Sialophorin (SPN), Sus scrofa [A0A286ZQH4]

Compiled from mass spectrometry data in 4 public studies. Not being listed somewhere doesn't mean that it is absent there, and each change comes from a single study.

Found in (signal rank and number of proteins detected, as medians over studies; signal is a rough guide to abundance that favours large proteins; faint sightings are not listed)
peripheral blood mononuclear cells: rank 830 of 2800 (1 study)
airway leukocytes: rank 1200 of 2400 (1 study)
lung: rank 2700 of 4600 (1 study)
lung: rank 3600 of 6100 (1 study)